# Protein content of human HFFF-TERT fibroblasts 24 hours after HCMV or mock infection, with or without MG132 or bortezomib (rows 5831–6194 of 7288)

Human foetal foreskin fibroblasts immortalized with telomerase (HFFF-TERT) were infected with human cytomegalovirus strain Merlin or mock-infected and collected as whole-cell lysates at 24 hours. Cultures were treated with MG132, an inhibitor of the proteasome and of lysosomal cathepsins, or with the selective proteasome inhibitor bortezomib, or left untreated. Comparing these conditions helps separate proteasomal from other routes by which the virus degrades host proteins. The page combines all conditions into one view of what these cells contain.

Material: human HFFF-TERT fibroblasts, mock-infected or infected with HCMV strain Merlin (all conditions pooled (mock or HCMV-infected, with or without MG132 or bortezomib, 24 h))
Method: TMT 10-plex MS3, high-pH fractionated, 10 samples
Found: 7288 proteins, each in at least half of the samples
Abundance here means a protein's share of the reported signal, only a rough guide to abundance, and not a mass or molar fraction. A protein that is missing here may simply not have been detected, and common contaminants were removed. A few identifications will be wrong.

| Gene | Protein | Organism | Share (ppm) |
| --- | --- | --- | --- |
| RCHY1 | RING finger and CHY zinc finger domain-containing protein 1 | Homo sapiens | 20 |
| PEAR1 | Platelet endothelial aggregation receptor 1 | Homo sapiens | 20 |
| MEAF6 | Chromatin modification-related protein MEAF6 | Homo sapiens | 20 |
| SYT11 | Synaptotagmin-11 | Homo sapiens | 20 |
| UL133 | Protein UL133 | Human cytomegalovirus | 20 |
| TCF3 | Transcription factor E2-alpha | Homo sapiens | 20 |
| TTL | Tubulin--tyrosine ligase | Homo sapiens | 19 |
| PDXP | Chronophin | Homo sapiens | 19 |
| MTFR1 | Mitochondrial fission regulator 1 | Homo sapiens | 19 |
| TCEAL8 | Transcription elongation factor A protein-like 8 | Homo sapiens | 19 |
| NBPF19 | NBPF family member NBPF19 | Homo sapiens | 19 |
| ZDHHC13 | Palmitoyltransferase ZDHHC13 | Homo sapiens | 19 |
| TAB2 | TGF-beta-activated kinase 1 and MAP3K7-binding protein 2 | Homo sapiens | 19 |
| CLPP | ATP-dependent Clp protease proteolytic subunit, mitochondrial | Homo sapiens | 19 |
| FGGY | FGGY carbohydrate kinase domain-containing protein | Homo sapiens | 19 |
| TBC1D8 | TBC1 domain family member 8 | Homo sapiens | 19 |
| HSD17B7 | 3-keto-steroid reductase/17-beta-hydroxysteroid dehydrogenase 7 | Homo sapiens | 19 |
| IPO13 | Importin-13 | Homo sapiens | 19 |
| TBP | TATA-box-binding protein | Homo sapiens | 19 |
| WDR4 | tRNA (guanine-N(7)-)-methyltransferase non-catalytic subunit WDR4 | Homo sapiens | 19 |
| ZNF460 | Zinc finger protein 460 | Homo sapiens | 19 |
| NIPSNAP1 | Protein NipSnap homolog 1 | Homo sapiens | 19 |
| MMTAG2 | Multiple myeloma tumor-associated protein 2 | Homo sapiens | 19 |
| MIPEP | Mitochondrial intermediate peptidase | Homo sapiens | 19 |
| B4GALT7 | Beta-1,4-galactosyltransferase 7 | Homo sapiens | 19 |
| DCBLD2 | Discoidin, CUB and LCCL domain-containing protein 2 | Homo sapiens | 19 |
| NDUFB3 | NADH dehydrogenase [ubiquinone] 1 beta subcomplex subunit 3 | Homo sapiens | 19 |
| NADK2 | NAD kinase 2, mitochondrial | Homo sapiens | 19 |
| ALAS1 | 5-aminolevulinate synthase, non-specific, mitochondrial | Homo sapiens | 19 |
| GAS7 | Growth arrest-specific protein 7 | Homo sapiens | 19 |
| PKIG | cAMP-dependent protein kinase inhibitor gamma | Homo sapiens | 19 |
| MPHOSPH6 | M-phase phosphoprotein 6 | Homo sapiens | 19 |
| HAUS4 | HAUS augmin-like complex subunit 4 | Homo sapiens | 19 |
| ASB1 | Ankyrin repeat and SOCS box protein 1 | Homo sapiens | 19 |
| DDX51 | ATP-dependent RNA helicase DDX51 | Homo sapiens | 19 |
| UL114 | Uracil-DNA glycosylase | Human cytomegalovirus | 19 |
| KIAA1143 | Uncharacterized protein KIAA1143 | Homo sapiens | 19 |
| CMC1 | COX assembly mitochondrial protein homolog | Homo sapiens | 19 |
| DDHD2 | Triacylglycerol hydrolase DDHD2 | Homo sapiens | 19 |
| TMEM192 | Transmembrane protein 192 | Homo sapiens | 19 |
| GRAMD1B | Protein Aster-B | Homo sapiens | 19 |
| NFIX | Nuclear factor 1 X-type | Homo sapiens | 19 |
| NCOA2 | Nuclear receptor coactivator 2 | Homo sapiens | 19 |
| PIGN | GPI ethanolamine phosphate transferase 1 | Homo sapiens | 19 |
| KRT7 | Keratin, type II cytoskeletal 7 | Homo sapiens | 19 |
| ARL5B | ADP-ribosylation factor-like protein 5B | Homo sapiens | 19 |
| US6 | Unique short US6 glycoprotein | Human cytomegalovirus | 19 |
| B4GALT1 | Beta-1,4-galactosyltransferase 1 | Homo sapiens | 19 |
| ZCCHC4 | rRNA N(6)-adenosine-methyltransferase ZCCHC4 | Homo sapiens | 19 |
| C15orf39 | Uncharacterized protein C15orf39 | Homo sapiens | 19 |
| NDUFC1 | NADH dehydrogenase [ubiquinone] 1 subunit C1, mitochondrial | Homo sapiens | 19 |
| WWP2 | NEDD4-like E3 ubiquitin-protein ligase WWP2 | Homo sapiens | 19 |
| PYROXD1 | Pyridine nucleotide-disulfide oxidoreductase domain-containing protein 1 | Homo sapiens | 19 |
| SSX2IP | Afadin- and alpha-actinin-binding protein | Homo sapiens | 19 |
| ANAPC10 | Anaphase-promoting complex subunit 10 | Homo sapiens | 19 |
| RBM12B | RNA-binding protein 12B | Homo sapiens | 19 |
| USP38 | Ubiquitin carboxyl-terminal hydrolase 38 | Homo sapiens | 19 |
| CENPH | Centromere protein H | Homo sapiens | 19 |
| CCHCR1 | Coiled-coil alpha-helical rod protein 1 | Homo sapiens | 19 |
| SLC2A1 | Solute carrier family 2, facilitated glucose transporter member 1 | Homo sapiens | 19 |
| SV2A | Synaptic vesicle glycoprotein 2A | Homo sapiens | 19 |
| SDSL | Serine dehydratase-like | Homo sapiens | 19 |
| SHKBP1 | SH3KBP1-binding protein 1 | Homo sapiens | 19 |
| YBEY | Endoribonuclease YbeY | Homo sapiens | 19 |
| CDK14 | Cyclin-dependent kinase 14 | Homo sapiens | 19 |
| UL132 | Envelope glycoprotein UL132 | Human cytomegalovirus | 19 |
| STRBP | Spermatid perinuclear RNA-binding protein | Homo sapiens | 19 |
| STEAP3 | Metalloreductase STEAP3 | Homo sapiens | 19 |
| ARHGEF28 | Rho guanine nucleotide exchange factor 28 | Homo sapiens | 19 |
| NR4A3 | Nuclear receptor subfamily 4 group A member 3 | Homo sapiens | 19 |
| GFM2 | Ribosome-releasing factor 2, mitochondrial | Homo sapiens | 19 |
| SAMD1 | Sterile alpha motif domain-containing protein 1 | Homo sapiens | 19 |
| SH3BP5 | SH3 domain-binding protein 5 | Homo sapiens | 19 |
| SENP1 | Sentrin-specific protease 1 | Homo sapiens | 19 |
| TIMP1 | Metalloproteinase inhibitor 1 | Homo sapiens | 19 |
| TOMM5 | Mitochondrial import receptor subunit TOM5 homolog | Homo sapiens | 19 |
| GTDC1 | tRNA-queuosine alpha-mannosyltransferase | Homo sapiens | 19 |
| RPAP1 | RNA polymerase II-associated protein 1 | Homo sapiens | 19 |
| DMAC2L | ATP synthase subunit s, mitochondrial | Homo sapiens | 19 |
| PPRC1 | Peroxisome proliferator-activated receptor gamma coactivator-related protein 1 | Homo sapiens | 18 |
| FBH1 | F-box DNA helicase 1 | Homo sapiens | 18 |
| TNFRSF10B | Tumor necrosis factor receptor superfamily member 10B | Homo sapiens | 18 |
| PAAT | ATPase PAAT | Homo sapiens | 18 |
| VARS2 | Valine--tRNA ligase, mitochondrial | Homo sapiens | 18 |
| RPL22L1 | Ribosomal protein eL22-like | Homo sapiens | 18 |
| PEX5 | Peroxisomal targeting signal 1 receptor | Homo sapiens | 18 |
| TRAK1 | Trafficking kinesin-binding protein 1 | Homo sapiens | 18 |
| ACVRL1 | Activin receptor type-1-like | Homo sapiens | 18 |
| AGO1 | Protein argonaute-1 | Homo sapiens | 18 |
| TM9SF1 | Transmembrane 9 superfamily member 1 | Homo sapiens | 18 |
| ZC3H8 | Zinc finger CCCH domain-containing protein 8 | Homo sapiens | 18 |
| ODF2L | Protein BCAP | Homo sapiens | 18 |
| TRIM65 | E3 ubiquitin-protein ligase TRIM65 | Homo sapiens | 18 |
| STS | Steryl-sulfatase | Homo sapiens | 18 |
| ANKRD49 | Ankyrin repeat domain-containing protein 49 | Homo sapiens | 18 |
| ZBTB20 | Zinc finger and BTB domain-containing protein 20 | Homo sapiens | 18 |
| IGFBP5 | Insulin-like growth factor-binding protein 5 | Homo sapiens | 18 |
| MTERF3 | Transcription termination factor 3, mitochondrial | Homo sapiens | 18 |
| ARV1 | Protein ARV1 | Homo sapiens | 18 |
| PPFIA2 | Liprin-alpha-2 | Homo sapiens | 18 |
| UCK1 | Uridine-cytidine kinase 1 | Homo sapiens | 18 |
| IFNGR1 | Interferon gamma receptor 1 | Homo sapiens | 18 |
| GLIPR2 | Golgi-associated plant pathogenesis-related protein 1 | Homo sapiens | 18 |
| CCDC90B | Coiled-coil domain-containing protein 90B, mitochondrial | Homo sapiens | 18 |
| PHYH | Phytanoyl-CoA dioxygenase, peroxisomal | Homo sapiens | 18 |
| WARS2 | Tryptophan--tRNA ligase, mitochondrial | Homo sapiens | 18 |
| YARS2 | Tyrosine--tRNA ligase, mitochondrial | Homo sapiens | 18 |
| PLXNC1 | Plexin-C1 | Homo sapiens | 18 |
| ORC5 | Origin recognition complex subunit 5 | Homo sapiens | 18 |
| ITPRIPL2 | Inositol 1,4,5-trisphosphate receptor-interacting protein-like 2 | Homo sapiens | 18 |
| AEN | Apoptosis-enhancing nuclease | Homo sapiens | 18 |
| SNAP91 | Clathrin coat assembly protein AP180 | Homo sapiens | 18 |
| WDR35 | WD repeat-containing protein 35 | Homo sapiens | 18 |
| LRRC8A | Volume-regulated anion channel subunit LRRC8A | Homo sapiens | 18 |
| PAPOLG | Poly(A) polymerase gamma | Homo sapiens | 18 |
| LAMTOR3 | Ragulator complex protein LAMTOR3 | Homo sapiens | 18 |
| TTC21B | Tetratricopeptide repeat protein 21B | Homo sapiens | 18 |
| RAB3D | Ras-related protein Rab-3D | Homo sapiens | 18 |
| ZNF574 | Zinc finger protein 574 | Homo sapiens | 18 |
| BAP1 | Ubiquitin carboxyl-terminal hydrolase BAP1 | Homo sapiens | 18 |
| MED14 | Mediator of RNA polymerase II transcription subunit 14 | Homo sapiens | 18 |
| SHANK2 | SH3 and multiple ankyrin repeat domains protein 2 | Homo sapiens | 18 |
| MGAT5 | Alpha-1,6-mannosylglycoprotein 6-beta-N-acetylglucosaminyltransferase A | Homo sapiens | 18 |
| FYB1 | FYN-binding protein 1 | Homo sapiens | 18 |
| ARHGAP42 | Rho GTPase-activating protein 42 | Homo sapiens | 18 |
| ENY2 | Transcription and mRNA export factor ENY2 | Homo sapiens | 18 |
| MAP3K6 | Mitogen-activated protein kinase kinase kinase 6 | Homo sapiens | 18 |
| ARK2N | Protein ARK2N | Homo sapiens | 18 |
| FAM234A | Protein FAM234A | Homo sapiens | 18 |
| PYGO2 | Pygopus homolog 2 | Homo sapiens | 18 |
| MRPL34 | Large ribosomal subunit protein bL34m | Homo sapiens | 18 |
| IRF3 | Interferon regulatory factor 3 | Homo sapiens | 18 |
| KATNBL1 | KATNB1-like protein 1 | Homo sapiens | 18 |
| CCNA2 | Cyclin-A2 | Homo sapiens | 18 |
| DUSP11 | RNA/RNP complex-1-interacting phosphatase | Homo sapiens | 18 |
| GLT8D2 | Glycosyltransferase 8 domain-containing protein 2 | Homo sapiens | 18 |
| GALNT7 | N-acetylgalactosaminyltransferase 7 | Homo sapiens | 18 |
| APBA2 | Amyloid-beta A4 precursor protein-binding family A member 2 | Homo sapiens | 18 |
| KDM4B | Lysine-specific demethylase 4B | Homo sapiens | 18 |
| PPT2 | Lysosomal thioesterase PPT2 | Homo sapiens | 18 |
| CACNB3 | Voltage-dependent L-type calcium channel subunit beta-3 | Homo sapiens | 18 |
| FST | Follistatin | Homo sapiens | 18 |
| NOPCHAP1 | NOP protein chaperone 1 | Homo sapiens | 18 |
| SLC7A5 | Large neutral amino acids transporter small subunit 1 | Homo sapiens | 18 |
| NUFIP1 | FMR1-interacting protein NUFIP1 | Homo sapiens | 18 |
| TSPAN14 | Tetraspanin-14 | Homo sapiens | 18 |
| GPBP1 | Vasculin | Homo sapiens | 18 |
| GATAD1 | GATA zinc finger domain-containing protein 1 | Homo sapiens | 18 |
| NLRX1 | NLR family member X1 | Homo sapiens | 18 |
| TFPT | TCF3 fusion partner | Homo sapiens | 18 |
| FBXW11 | F-box/WD repeat-containing protein 11 | Homo sapiens | 18 |
| ARL15 | ADP-ribosylation factor-like protein 15 | Homo sapiens | 18 |
| MGAT1 | Alpha-1,3-mannosyl-glycoprotein 2-beta-N-acetylglucosaminyltransferase | Homo sapiens | 18 |
| DHTKD1 | 2-oxoadipate dehydrogenase complex component E1 | Homo sapiens | 18 |
| PPP1R11 | E3 ubiquitin-protein ligase PPP1R11 | Homo sapiens | 18 |
| EIF4EBP2 | Eukaryotic translation initiation factor 4E-binding protein 2 | Homo sapiens | 18 |
| UL14 | Uncharacterized protein UL14 | Human cytomegalovirus | 18 |
| SGPP1 | Sphingosine-1-phosphate phosphatase 1 | Homo sapiens | 18 |
| SPRYD4 | SPRY domain-containing protein 4 | Homo sapiens | 17 |
| YIF1A | Protein YIF1A | Homo sapiens | 17 |
| PVR | Poliovirus receptor | Homo sapiens | 17 |
| MALRD1 | MAM and LDL-receptor class A domain-containing protein 1 | Homo sapiens | 17 |
| OSTC | Oligosaccharyltransferase complex subunit OSTC | Homo sapiens | 17 |
| GGCX | Vitamin K-dependent gamma-carboxylase | Homo sapiens | 17 |
| NACC1 | Nucleus accumbens-associated protein 1 | Homo sapiens | 17 |
| CCNL1 | Cyclin-L1 | Homo sapiens | 17 |
| SLIT3 | Slit homolog 3 protein | Homo sapiens | 17 |
| NTHL1 | Endonuclease III-like protein 1 | Homo sapiens | 17 |
| COL7A1 | Collagen alpha-1(VII) chain | Homo sapiens | 17 |
| RHPN2 | Rhophilin-2 | Homo sapiens | 17 |
| AP5M1 | AP-5 complex subunit mu-1 | Homo sapiens | 17 |
| CPM | Carboxypeptidase M | Homo sapiens | 17 |
| SLC35E1 | Solute carrier family 35 member E1 | Homo sapiens | 17 |
| FKBPL | FK506-binding protein-like | Homo sapiens | 17 |
| KATNIP | Katanin-interacting protein | Homo sapiens | 17 |
| CFAP36 | Cilia- and flagella-associated protein 36 | Homo sapiens | 17 |
| NFYB | Nuclear transcription factor Y subunit beta | Homo sapiens | 17 |
| SNX13 | Sorting nexin-13 | Homo sapiens | 17 |
| CASP2 | Caspase-2 | Homo sapiens | 17 |
| TMEM126A | Transmembrane protein 126A | Homo sapiens | 17 |
| UBXN2B | UBX domain-containing protein 2B | Homo sapiens | 17 |
| NIPAL2 | NIPA-like protein 2 | Homo sapiens | 17 |
| SPOUT1 | 28S rRNA (uridine-N(3))-methyltransferase | Homo sapiens | 17 |
| PRPF40B | Pre-mRNA-processing factor 40 homolog B | Homo sapiens | 17 |
| KIAA0319L | Dyslexia-associated protein KIAA0319-like protein | Homo sapiens | 17 |
| DPH1 | 2-(3-amino-3-carboxypropyl)histidine synthase subunit 1 | Homo sapiens | 17 |
| PCNX3 | Pecanex-like protein 3 | Homo sapiens | 17 |
| ATXN7 | Ataxin-7 | Homo sapiens | 17 |
| NACAD | NAC-alpha domain-containing protein 1 | Homo sapiens | 17 |
| COQ8B | Atypical kinase COQ8B, mitochondrial | Homo sapiens | 17 |
| TM7SF3 | Transmembrane 7 superfamily member 3 | Homo sapiens | 17 |
| CEP192 | Centrosomal protein of 192 kDa | Homo sapiens | 17 |
| FBXO28 | F-box only protein 28 | Homo sapiens | 17 |
| FAM20B | Glycosaminoglycan xylosylkinase | Homo sapiens | 17 |
| EXTL3 | Exostosin-like 3 | Homo sapiens | 17 |
| UQCC1 | Ubiquinol-cytochrome c reductase complex assembly factor 1 | Homo sapiens | 17 |
| TRIM44 | Tripartite motif-containing protein 44 | Homo sapiens | 17 |
| SPATA13 | Spermatogenesis-associated protein 13 | Homo sapiens | 17 |
| PNKD | Probable thioesterase PNKD | Homo sapiens | 17 |
| GMNN | Geminin | Homo sapiens | 17 |
| DMAP1 | DNA methyltransferase 1-associated protein 1 | Homo sapiens | 17 |
| TTC38 | Tetratricopeptide repeat protein 38 | Homo sapiens | 17 |
| NIPSNAP3B | Protein NipSnap homolog 3B | Homo sapiens | 17 |
| SCHIP1 | Schwannomin-interacting protein 1 | Homo sapiens | 17 |
| COA3 | Cytochrome c oxidase assembly factor 3 homolog, mitochondrial | Homo sapiens | 17 |
| TMCC1 | Transmembrane and coiled-coil domains protein 1 | Homo sapiens | 17 |
| ZMYM1 | Zinc finger MYM-type protein 1 | Homo sapiens | 17 |
| MKNK1 | MAP kinase-interacting serine/threonine-protein kinase 1 | Homo sapiens | 17 |
| PDCD2 | Programmed cell death protein 2 | Homo sapiens | 17 |
| IGFBP3 | Insulin-like growth factor-binding protein 3 | Homo sapiens | 17 |
| CPEB4 | Cytoplasmic polyadenylation element-binding protein 4 | Homo sapiens | 17 |
| TMEM184B | Transmembrane protein 184B | Homo sapiens | 17 |
| GABPB1 | GA-binding protein subunit beta-1 | Homo sapiens | 17 |
| CCDC97 | Coiled-coil domain-containing protein 97 | Homo sapiens | 17 |
| BLOC1S2 | Biogenesis of lysosome-related organelles complex 1 subunit 2 | Homo sapiens | 17 |
| AFF3 | AF4/FMR2 family member 3 | Homo sapiens | 17 |
| ANKRD52 | Serine/threonine-protein phosphatase 6 regulatory ankyrin repeat subunit C | Homo sapiens | 17 |
| EEF1A1 | Elongation factor 1-alpha 1 | Homo sapiens | 17 |
| IRAG1 | Inositol 1,4,5-triphosphate receptor associated 1 | Homo sapiens | 17 |
| ATXN3 | Ataxin-3 | Homo sapiens | 17 |
| WRAP53 | Telomerase Cajal body protein 1 | Homo sapiens | 17 |
| RAVER2 | Ribonucleoprotein PTB-binding 2 | Homo sapiens | 17 |
| CAMKMT | Calmodulin-lysine N-methyltransferase | Homo sapiens | 17 |
| PDCD2L | Programmed cell death protein 2-like | Homo sapiens | 17 |
| CDC37L1 | Hsp90 co-chaperone Cdc37-like 1 | Homo sapiens | 17 |
| CCNY | Cyclin-Y | Homo sapiens | 17 |
| PRR14 | Proline-rich protein 14 | Homo sapiens | 17 |
| IMPA2 | Inositol monophosphatase 2 | Homo sapiens | 17 |
| CAV2 | Caveolin-2 | Homo sapiens | 17 |
| PCGF1 | Polycomb group RING finger protein 1 | Homo sapiens | 17 |
| TBC1D9 | TBC1 domain family member 9 | Homo sapiens | 17 |
| CNNM4 | Metal transporter CNNM4 | Homo sapiens | 17 |
| VPS13B | Intermembrane lipid transfer protein VPS13B | Homo sapiens | 17 |
| TRMU | Mitochondrial tRNA-specific 2-thiouridylase 1 | Homo sapiens | 17 |
| RHBDD1 | Rhomboid-related protein 4 | Homo sapiens | 17 |
| SUFU | Suppressor of fused homolog | Homo sapiens | 17 |
| RPS6KA5 | Ribosomal protein S6 kinase alpha-5 | Homo sapiens | 17 |
| CDK2AP2 | Cyclin-dependent kinase 2-associated protein 2 | Homo sapiens | 17 |
| CNTRL | Centriolin | Homo sapiens | 17 |
| TLR3 | Toll-like receptor 3 | Homo sapiens | 17 |
| DNAH14 | Dynein axonemal heavy chain 14 | Homo sapiens | 17 |
| CARD19 | Caspase recruitment domain-containing protein 19 | Homo sapiens | 17 |
| LDLRAP1 | Low density lipoprotein receptor adapter protein 1 | Homo sapiens | 17 |
| IQSEC2 | IQ motif and SEC7 domain-containing protein 2 | Homo sapiens | 17 |
| BORCS7 | BLOC-1-related complex subunit 7 | Homo sapiens | 17 |
| GAB1 | GRB2-associated-binding protein 1 | Homo sapiens | 17 |
| VPS13D | Intermembrane lipid transfer protein VPS13D | Homo sapiens | 17 |
| KIFC3 | Kinesin-like protein KIFC3 | Homo sapiens | 17 |
| ABTB1 | Ankyrin repeat and BTB/POZ domain-containing protein 1 | Homo sapiens | 17 |
| BAG4 | BAG family molecular chaperone regulator 4 | Homo sapiens | 17 |
| MLLT3 | Protein AF-9 | Homo sapiens | 17 |
| TAF3 | Transcription initiation factor TFIID subunit 3 | Homo sapiens | 17 |
| OGFRL1 | Opioid growth factor receptor-like protein 1 | Homo sapiens | 17 |
| MED7 | Mediator of RNA polymerase II transcription subunit 7 | Homo sapiens | 17 |
| HEG1 | Protein HEG homolog 1 | Homo sapiens | 17 |
| GSTCD | Glutathione S-transferase C-terminal domain-containing protein | Homo sapiens | 17 |
| CEP135 | Centrosomal protein of 135 kDa | Homo sapiens | 17 |
| ADISSP | Adipose-secreted signaling protein | Homo sapiens | 17 |
| SNX11 | Sorting nexin-11 | Homo sapiens | 17 |
| STRADA | STE20-related kinase adapter protein alpha | Homo sapiens | 17 |
| EEPD1 | Endonuclease/exonuclease/phosphatase family domain-containing protein 1 | Homo sapiens | 17 |
| RFX7 | DNA-binding protein RFX7 | Homo sapiens | 17 |
| BICRA | BRD4-interacting chromatin-remodeling complex-associated protein | Homo sapiens | 17 |
| MFAP4 | Microfibril-associated glycoprotein 4 | Homo sapiens | 17 |
| STAT5B | Signal transducer and activator of transcription 5B | Homo sapiens | 17 |
| ANAPC13 | Anaphase-promoting complex subunit 13 | Homo sapiens | 17 |
| MGAT4B | Alpha-1,3-mannosyl-glycoprotein 4-beta-N-acetylglucosaminyltransferase B | Homo sapiens | 17 |
| HDDC3 | Guanosine-3',5'-bis(diphosphate) 3'-pyrophosphohydrolase MESH1 | Homo sapiens | 17 |
| NLGN2 | Neuroligin-2 | Homo sapiens | 16 |
| PPP2R2D | Serine/threonine-protein phosphatase 2A 55 kDa regulatory subunit B delta isoform | Homo sapiens | 16 |
| TBC1D16 | TBC1 domain family member 16 | Homo sapiens | 16 |
| CIC | Protein capicua homolog | Homo sapiens | 16 |
| ACAD10 | Acyl-CoA dehydrogenase family member 10 | Homo sapiens | 16 |
| TRPT1 | tRNA 2'-phosphotransferase 1 | Homo sapiens | 16 |
| SNIP1 | Smad nuclear-interacting protein 1 | Homo sapiens | 16 |
| C5orf24 | UPF0461 protein C5orf24 | Homo sapiens | 16 |
| KLF4 | Krueppel-like factor 4 | Homo sapiens | 16 |
| AMOTL1 | Angiomotin-like protein 1 | Homo sapiens | 16 |
| LCA5 | Lebercilin | Homo sapiens | 16 |
| TPD52L1 | Tumor protein D53 | Homo sapiens | 16 |
| MRPL52 | Large ribosomal subunit protein mL52 | Homo sapiens | 16 |
| MSI1 | RNA-binding protein Musashi homolog 1 | Homo sapiens | 16 |
| FMN1 | Formin-1 | Homo sapiens | 16 |
| COPS7B | COP9 signalosome complex subunit 7b | Homo sapiens | 16 |
| PAAF1 | Proteasomal ATPase-associated factor 1 | Homo sapiens | 16 |
| EI24 | Etoposide-induced protein 2.4 homolog | Homo sapiens | 16 |
| NAPB | Beta-soluble NSF attachment protein | Homo sapiens | 16 |
| MT1L | Metallothionein-1L | Homo sapiens | 16 |
| RBKS | Ribokinase | Homo sapiens | 16 |
| ETV3 | ETS translocation variant 3 | Homo sapiens | 16 |
| ACOT13 | Acyl-coenzyme A thioesterase 13 | Homo sapiens | 16 |
| DSN1 | Kinetochore-associated protein DSN1 homolog | Homo sapiens | 16 |
| C19orf25 | UPF0449 protein C19orf25 | Homo sapiens | 16 |
| BLTP1 | Bridge-like lipid transfer protein family member 1 | Homo sapiens | 16 |
| IFT57 | Intraflagellar transport protein 57 homolog | Homo sapiens | 16 |
| CRTC2 | CREB-regulated transcription coactivator 2 | Homo sapiens | 16 |
| GTSE1 | G2 and S phase-expressed protein 1 | Homo sapiens | 16 |
| AMD1 | S-adenosylmethionine decarboxylase proenzyme | Homo sapiens | 16 |
| XPO6 | Exportin-6 | Homo sapiens | 16 |
| FOXJ2 | Forkhead box protein J2 | Homo sapiens | 16 |
| DCUN1D4 | DCN1-like protein 4 | Homo sapiens | 16 |
| BCOR | BCL-6 corepressor | Homo sapiens | 16 |
| MRTFB | Myocardin-related transcription factor B | Homo sapiens | 16 |
| TOM1L1 | TOM1-like protein 1 | Homo sapiens | 16 |
| ERN1 | Serine/threonine-protein kinase/endoribonuclease IRE1 | Homo sapiens | 16 |
| ABHD3 | Phospholipase ABHD3 | Homo sapiens | 16 |
| ZNF22 | Zinc finger protein 22 | Homo sapiens | 16 |
| CEP128 | Centrosomal protein of 128 kDa | Homo sapiens | 16 |
| AGPAT1 | 1-acyl-sn-glycerol-3-phosphate acyltransferase alpha | Homo sapiens | 16 |
| TIMM23B | Mitochondrial import inner membrane translocase subunit Tim23B | Homo sapiens | 16 |
| TRIM37 | E3 ubiquitin-protein ligase TRIM37 | Homo sapiens | 16 |
| LIMK1 | LIM domain kinase 1 | Homo sapiens | 16 |
| WDR81 | WD repeat-containing protein 81 | Homo sapiens | 16 |
| TIMM29 | Mitochondrial import inner membrane translocase subunit Tim29 | Homo sapiens | 16 |
| PIAS4 | E3 SUMO-protein ligase PIAS4 | Homo sapiens | 16 |
| CCNK | Cyclin-K | Homo sapiens | 16 |
| ARSA | Arylsulfatase A | Homo sapiens | 16 |
| CUEDC1 | CUE domain-containing protein 1 | Homo sapiens | 16 |
| PHF10 | PHD finger protein 10 | Homo sapiens | 16 |
| XIRP2 | Xin actin-binding repeat-containing protein 2 | Homo sapiens | 16 |
| MDM1 | Nuclear protein MDM1 | Homo sapiens | 16 |
| DLC1 | Rho GTPase-activating protein 7 | Homo sapiens | 16 |
| CFLAR | CASP8 and FADD-like apoptosis regulator | Homo sapiens | 16 |
| CRIPT | Cysteine-rich PDZ-binding protein | Homo sapiens | 16 |
| OARD1 | ADP-ribose glycohydrolase OARD1 | Homo sapiens | 16 |
| P3H2 | Prolyl 3-hydroxylase 2 | Homo sapiens | 16 |
| LPCAT4 | Lysophospholipid acyltransferase LPCAT4 | Homo sapiens | 16 |
| RPGR | X-linked retinitis pigmentosa GTPase regulator | Homo sapiens | 16 |
| SLC25A10 | Mitochondrial dicarboxylate carrier | Homo sapiens | 16 |
| URB2 | Unhealthy ribosome biogenesis protein 2 homolog | Homo sapiens | 16 |
| SLC2A14 | Solute carrier family 2, facilitated glucose transporter member 14 | Homo sapiens | 16 |
| VEZF1 | Vascular endothelial zinc finger 1 | Homo sapiens | 16 |
| CUSTOS | Protein CUSTOS | Homo sapiens | 16 |
| TLE3 | Transducin-like enhancer protein 3 | Homo sapiens | 16 |
| CENATAC | Centrosomal AT-AC splicing factor | Homo sapiens | 16 |
| KIAA1191 | Putative monooxygenase p33MONOX | Homo sapiens | 16 |
| ERGIC2 | Endoplasmic reticulum-Golgi intermediate compartment protein 2 | Homo sapiens | 16 |
| DYNLT3 | Dynein light chain Tctex-type 3 | Homo sapiens | 16 |
| ALKBH1 | Nucleic acid dioxygenase ALKBH1 | Homo sapiens | 16 |
| MBD4 | Methyl-CpG-binding domain protein 4 | Homo sapiens | 16 |
| CMC2 | COX assembly mitochondrial protein 2 homolog | Homo sapiens | 16 |
| TTC13 | Tetratricopeptide repeat protein 13 | Homo sapiens | 16 |
| SNX19 | Sorting nexin-19 | Homo sapiens | 16 |
| CCSER2 | Serine-rich coiled-coil domain-containing protein 2 | Homo sapiens | 16 |
| NGDN | Neuroguidin | Homo sapiens | 16 |
| PTP4A2 | Protein tyrosine phosphatase type IVA 2 | Homo sapiens | 16 |
| TRAF3IP1 | TRAF3-interacting protein 1 | Homo sapiens | 16 |
| APOE | Apolipoprotein E | Homo sapiens | 16 |
| US10 | Membrane glycoprotein US10 | Human cytomegalovirus | 16 |
| LTBP3 | Latent-transforming growth factor beta-binding protein 3 | Homo sapiens | 16 |
| EVA1B | Protein eva-1 homolog B | Homo sapiens | 16 |
| CA13 | Carbonic anhydrase 13 | Homo sapiens | 16 |
| GOLGA7 | Golgin subfamily A member 7 | Homo sapiens | 16 |
| DIP2C | Disco-interacting protein 2 homolog C | Homo sapiens | 16 |
| BLM | RecQ-like DNA helicase BLM | Homo sapiens | 16 |
| PHF20 | PHD finger protein 20 | Homo sapiens | 16 |
| MAML1 | Mastermind-like protein 1 | Homo sapiens | 16 |
| FPGS | Folylpolyglutamate synthase, mitochondrial | Homo sapiens | 16 |
| CIR1 | Corepressor interacting with RBPJ 1 | Homo sapiens | 16 |
| ZFYVE9 | Zinc finger FYVE domain-containing protein 9 | Homo sapiens | 16 |
| ETS2 | Protein C-ets-2 | Homo sapiens | 16 |
| POLR3B | DNA-directed RNA polymerase III subunit RPC2 | Homo sapiens | 16 |
| ARL8A | ADP-ribosylation factor-like protein 8A | Homo sapiens | 16 |
| FCF1 | rRNA-processing protein FCF1 homolog | Homo sapiens | 16 |